# ftsZ (Cell division protein FtsZ), Staphylococcus aureus

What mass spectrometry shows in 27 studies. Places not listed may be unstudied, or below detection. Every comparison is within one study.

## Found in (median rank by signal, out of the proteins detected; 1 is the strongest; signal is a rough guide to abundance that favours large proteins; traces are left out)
• cultured cells [no. 40 of 1300 (22 studies, middle half 23 to 58)]

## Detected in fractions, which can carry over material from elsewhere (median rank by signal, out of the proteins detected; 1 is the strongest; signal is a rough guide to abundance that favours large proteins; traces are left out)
• cultured cells, cell surface [no. 24 of 660 (2 studies, 22 to 27)]
• cultured cells, insoluble fraction [no. 33 of 600 (1 study)]
• cultured cells, cytoplasm [no. 70 of 730 (1 study)]
• cultured cells, culture medium [no. 130 of 590 (3 studies, 72 to 140)]

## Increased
• growth in milk vs growth on BHI — Staphylococcus aureus JE2 (MRSA) cultures grown on agar — 1.9x (n=5)

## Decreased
• monensin-resistant mutant 3 vs susceptible parent strain — Staphylococcus aureus USA300 JE2 strains grown in Mueller-Hinton broth — 1.3x (n=2)
• 6 h vs 3 h of growth — secreted proteins from Staphylococcus aureus USA300 LAC cultures grown in TSB — 3.2x (n=4)
• 16 h vs 3 h of growth — secreted proteins from Staphylococcus aureus USA300 LAC cultures grown in TSB — 3.1x (n=4)

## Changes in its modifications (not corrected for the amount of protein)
• S176 phosphorylation (Q2FZ89): stp deletion vs wild type — Staphylococcus aureus cultures exposed to acidic DMEM — 4.5x higher (n=4)
• S338 phosphorylation (Q2FZ89): stp deletion vs wild type — Staphylococcus aureus cultures exposed to acidic DMEM — 21x higher (n=4)
• S375 phosphorylation (Q2FZ89): stp deletion vs wild type — Staphylococcus aureus cultures exposed to acidic DMEM — quantified only in wild type (n=4)
• T177 phosphorylation (Q2FZ89): stp deletion vs wild type — Staphylococcus aureus cultures exposed to acidic DMEM — 5.1x higher (n=4)
• T329 phosphorylation (Q2FZ89): acidic pH 5.5 vs pH 7.4, wild type — Staphylococcus aureus NCTC 8325 cells — 23x higher (n=4)
• T333 phosphorylation (Q2FZ89): stp deletion vs wild type — Staphylococcus aureus cultures exposed to acidic DMEM — 67x higher (n=4)
• T333 phosphorylation (Q2FZ89): stp deletion vs wild type, both at pH 5.5 — Staphylococcus aureus NCTC 8325 cells — 16x higher (n=4)
• T337 phosphorylation (Q2FZ89): acidic pH 5.5 vs pH 7.4, wild type — Staphylococcus aureus NCTC 8325 cells — 1.9x higher (n=4)
• T358 phosphorylation (Q2FZ89): stp deletion vs wild type, both at pH 5.5 — Staphylococcus aureus NCTC 8325 cells — 4.1x higher (n=4)
• T367 phosphorylation (Q2FZ89): stp deletion vs wild type, both at pH 5.5 — Staphylococcus aureus NCTC 8325 cells — 29x higher (n=4)